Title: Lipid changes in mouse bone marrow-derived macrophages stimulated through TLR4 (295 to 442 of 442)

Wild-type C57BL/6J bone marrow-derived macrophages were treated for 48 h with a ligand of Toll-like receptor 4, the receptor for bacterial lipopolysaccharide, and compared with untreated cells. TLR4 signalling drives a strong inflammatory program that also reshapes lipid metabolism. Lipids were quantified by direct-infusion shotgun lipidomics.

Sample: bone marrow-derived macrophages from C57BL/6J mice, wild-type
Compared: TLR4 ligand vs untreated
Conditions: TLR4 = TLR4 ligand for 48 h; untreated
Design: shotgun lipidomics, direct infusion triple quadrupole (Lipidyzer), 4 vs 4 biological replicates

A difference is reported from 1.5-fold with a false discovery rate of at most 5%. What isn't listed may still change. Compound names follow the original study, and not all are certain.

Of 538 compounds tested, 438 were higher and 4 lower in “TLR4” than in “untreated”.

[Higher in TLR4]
metabolite	fold	replicates_agreeing
LPE 18:2	2.6x	4/4
PC 15:0/16:1	2.6x	4/4
PE P-18:0/18:0	2.6x	4/4
PE 18:0/22:4	2.6x	4/4
CE 22:5	2.6x	4/4
TG 18:1_34:3	2.6x	4/4
PE 18:2/16:1	2.5x	4/4
HexCer with a 22:0 acyl chain	2.5x	4/4
PC 16:0/20:1	2.5x	4/4
PE 16:0/16:0	2.5x	4/4
FA 22:5	2.5x	4/4
PE P-16:1/18:1	2.5x	4/4
PE 18:0/16:0	2.5x	4/4
PE 18:0/17:0	2.5x	4/4
TG 18:1_36:3	2.5x	4/4
PC 18:0/12:0	2.5x	4/4
HexCer 18:1;O2/18:0	2.5x	4/4
PE P-18:0/18:2	2.5x	4/4
PC 14:0/18:2	2.5x	4/4
PC 17:0/18:1	2.5x	4/4
TG 20:4_36:2	2.5x	4/4
PE 17:0/22:6	2.5x	4/4
PE 16:0/18:1	2.5x	4/4
TG 22:5_36:2	2.5x	4/4
LPE 17:0	2.4x	4/4
PC 18:0/20:1	2.4x	4/4
PE P-18:0/16:1	2.4x	4/4
PC 18:0/18:0	2.4x	4/4
CE 22:2	2.4x	3/3
PE 18:0/18:3	2.4x	3/3
PE 18:0/14:0	2.4x	4/4
PC 16:0/18:2	2.4x	4/4
TG 12:0_24:0	2.4x	4/4
DG 18:1_22:4	2.4x	4/4
TG 14:1_36:1	2.3x	4/4
LPE 16:1	2.3x	4/4
PC 16:0/12:0	2.3x	4/4
HexCer 18:1;O2/20:0	2.3x	4/4
PE 18:0/20:4	2.3x	4/4
PE 18:1/16:1	2.3x	4/4
PE P-18:1/18:2	2.3x	4/4
PC 16:0/18:0	2.2x	4/4
TG 18:2_34:2	2.2x	3/3
TG 18:1_38:3	2.2x	4/4
PC 16:0/22:4	2.2x	4/4
PE 18:0/18:0	2.2x	4/4
FA 20:1	2.2x	4/4
DG 16:0_22:6	2.2x	4/4
PC 16:0/18:3	2.2x	4/4
PE O-16:0/20:4	2.2x	4/4
PE 18:0/15:0	2.1x	4/4
HexCer with a 26:1 acyl chain	2.1x	4/4
TG 12:0_26:0	2.1x	3/3
FA 24:1	2.1x	4/4
DG 15:0_18:1	2.1x	4/4
FA 24:0	2.1x	4/4
TG 18:2_36:2	2.1x	4/4
TG 20:3_36:1	2.1x	4/4
PE 18:0/18:1	2.1x	4/4
PE O-18:0/20:4	2.1x	4/4
FA 22:6	2.1x	4/4
TG 20:1_36:3	2.1x	4/4
PE 17:0/20:3	2.1x	4/4
PE O-18:0/18:1	2.1x	4/4
FA 18:1	2x	4/4
FA 22:4	2x	4/4
HexCer with a 22:1 acyl chain	2x	4/4
FA 20:5	2x	4/4
TG 20:2_36:1	2x	4/4
DG 16:1_18:1	2x	4/4
PE P-16:0/20:1	2x	4/4
DG 18:0_22:6	2x	4/4
PC 18:1/16:1	2x	4/4
PE O-18:0/18:0	2x	4/4
PC 12:0/18:1	2x	4/4
PC 16:0/22:6	2x	4/4
PE O-16:0/20:1	2x	4/4
PE P-18:0/18:1	2x	4/4
PC 18:1/20:1	2x	4/4
DG 16:0_22:5	2x	4/4
FA 22:1	2x	4/4
FA 14:0	2x	4/4
PE P-16:0/20:4	2x	4/4
DG 18:1_20:1	2x	4/4
DG 16:1_16:1	2x	4/4
PE 18:0/22:6	2x	2/2
CE 22:6	1.9x	4/4
PE 17:0/22:5	1.9x	4/4
PE 17:0/18:1	1.9x	4/4
PC 16:0/22:5	1.9x	4/4
FA 20:2	1.9x	4/4
TG 20:3_36:2	1.9x	4/4
PC 18:0/18:2	1.9x	4/4
FA 16:0	1.9x	4/4
TG 18:2_35:2	1.8x	4/4
DG 16:0_18:2	1.8x	4/4
PE P-18:1/16:1	1.8x	4/4
CE 20:5	1.8x	4/4
TG 12:0_36:2	1.8x	4/4
FA 16:1	1.8x	4/4
PE O-16:0/20:3	1.8x	4/4
PE P-16:0/22:4	1.8x	4/4
PE P-16:0/20:3	1.8x	4/4
PE 18:0/20:3	1.8x	4/4
PE O-16:0/22:6	1.8x	2/2
FA 20:3	1.8x	4/4
TG 20:4_36:4	1.8x	4/4
FA 18:0	1.8x	4/4
PC 14:0/20:3	1.8x	3/3
PE P-16:0/22:6	1.8x	2/2
CE 20:3	1.8x	4/4
PC 18:0/22:4	1.7x	3/3
FA 15:0	1.7x	4/4
PC 14:0/20:4	1.7x	4/4
PE 18:2/18:2	1.7x	4/4
PE P-18:1/18:1	1.7x	4/4
PC 15:0/18:1	1.7x	4/4
CE 22:4	1.7x	4/4
PE 18:1/18:2	1.7x	4/4
FA 22:0	1.7x	4/4
PE P-18:0/20:4	1.7x	4/4
LPE 20:4	1.7x	4/4
PE O-16:0/22:4	1.7x	4/4
PE 16:0/20:1	1.7x	4/4
PE O-18:0/22:6	1.7x	2/2
PC 16:0/14:0	1.6x	4/4
PC 18:0/14:0	1.6x	4/4
SM 18:1;O2/26:0	1.6x	4/4
DG 16:0_20:4	1.6x	4/4
FA 20:0	1.6x	4/4
PC 16:0/20:4	1.6x	4/4
FA 22:2	1.6x	4/4
LPE 18:1	1.6x	4/4
FA 18:2	1.6x	4/4
TG 20:4_38:4	1.6x	4/4
PC 18:0/22:6	1.6x	4/4
DG 18:0_18:2	1.6x	4/4
PE P-18:0/20:1	1.6x	4/4
PC 18:1/18:1	1.6x	4/4
PE O-18:0/20:3	1.6x	4/4
PE P-16:0/18:3	1.5x	3/3
CE 18:2	1.5x	4/4
PE P-18:0/20:3	1.5x	4/4
PE 18:0/20:1	1.5x	4/4
PE P-18:2/20:4	1.5x	4/4
PC 16:0/20:2	1.5x	4/4
FA 17:0	1.5x	4/4
PE 18:1/18:3	1.5x	3/3